Title: Serum lipid species in breast cancer patients before aromatase inhibitor therapy (1 to 177 of 354)

Serum lipids were profiled in women with breast cancer before they began an aromatase inhibitor, a class of drug that suppresses estrogen production. This group remained on therapy without developing significant joint pain. Lipids were measured by reversed-phase LC-MS in positive ion mode and are reported at the level of total carbon number and double bonds.

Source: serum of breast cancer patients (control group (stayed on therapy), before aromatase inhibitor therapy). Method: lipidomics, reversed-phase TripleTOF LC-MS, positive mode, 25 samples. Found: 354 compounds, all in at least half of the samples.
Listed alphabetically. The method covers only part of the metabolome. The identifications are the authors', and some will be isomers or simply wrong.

- CE 16:0
- CE 16:1
- CE 16:2
- CE 17:1
- CE 18:0
- CE 18:1
- CE 18:2
- CE 18:3
- CE 20:1
- CE 20:2
- CE 20:3
- CE 20:4
- CE 20:5
- CE 22:4
- CE 22:6
- DG 30:0
- DG 30:2
- DG 32:0
- DG 32:1
- DG 32:2
- DG 33:1
- DG 34:0
- DG 34:2
- DG 34:3
- DG 35:1
- DG 35:2
- DG 36:0
- DG 36:1
- DG 36:2
- DG 36:3
- DG 36:4
- DG 36:5
- DG 37:1
- DG 38:1
- DG 38:2
- DG 38:3
- DG 38:4
- DG 38:5
- DG 38:6
- DG 38:7
- DG 40:5
- DG 40:6
- DG 40:7
- DG 40:8
- DG 42:6
- LPC 14:0
- LPC 15:0
- LPC 16:0
- LPC 16:1
- LPC 17:0
- LPC 17:1
- LPC 18:0
- LPC 18:1
- LPC 18:2
- LPC 18:3
- LPC 19:0
- LPC 20:0
- LPC 20:1
- LPC 20:2
- LPC 20:3
- LPC 20:4
- LPC 20:5
- LPC 22:0
- LPC 22:1
- LPC 22:4
- LPC 22:5
- LPC 22:6
- LPC 24:0
- LPC 24:1
- LPC P-18:0
- LPE 16:0
- LPE 16:1
- LPE 18:0
- LPE 18:1
- LPE 18:2
- LPE 20:3
- LPE 20:4
- LPE 20:5
- LPE 22:1
- LPE 22:5
- LPE 22:6
- MG 18:0
- MG 18:1
- MG 18:2
- PA 34:0
- PC 26:0
- PC 28:0
- PC 28:1
- PC 29:0
- PC 30:0
- PC 30:1
- PC 30:2
- PC 31:0
- PC 31:1
- PC 32:0
- PC 32:1
- PC 32:2
- PC 32:3
- PC 32:4
- PC 33:0
- PC 33:2
- PC 33:3
- PC 33:4 or PE 36:4
- PC 34:0
- PC 34:1
- PC 34:2
- PC 34:3
- PC 34:4
- PC 34:5
- PC 35:0
- PC 35:1
- PC 35:3
- PC 35:4
- PC 35:5
- PC 35:6
- PC 36:1
- PC 36:2
- PC 36:3
- PC 36:4
- PC 36:5
- PC 36:6
- PC 37:0
- PC 37:1
- PC 37:2
- PC 37:3
- PC 37:5
- PC 37:6
- PC 37:7 or PE 40:7
- PC 38:1
- PC 38:3
- PC 38:4
- PC 38:5
- PC 38:6
- PC 38:7
- PC 38:8
- PC 38:9
- PC 39:1
- PC 39:2
- PC 39:3
- PC 39:4
- PC 39:5
- PC 39:6
- PC 39:7
- PC 40:10
- PC 40:2
- PC 40:3
- PC 40:4
- PC 40:5
- PC 40:6
- PC 40:7
- PC 40:8
- PC 40:9
- PC 41:4
- PC 41:5
- PC 42:1
- PC 42:10
- PC 42:11
- PC 42:2
- PC 42:4
- PC 42:5
- PC 42:7
- PC 42:8
- PC 42:9
- PC 44:2
- PC 44:4
- PC P-38:0
- PC P-44:4
- PE 34:0
- PE 34:1
- PE 34:2
- PE 36:1
- PE 36:2
- PE 36:3
- PE 36:5
- PE 38:3
- PE 38:4
- PE 38:5

The list covers the main serum lipid classes: cholesteryl esters, diacyl- and triacylglycerols, lysophospholipids, phosphatidylcholines, phosphatidylethanolamines including plasmalogens, and sphingomyelins. Because species are given as sum compositions, each entry can cover several combinations of fatty acyl chains.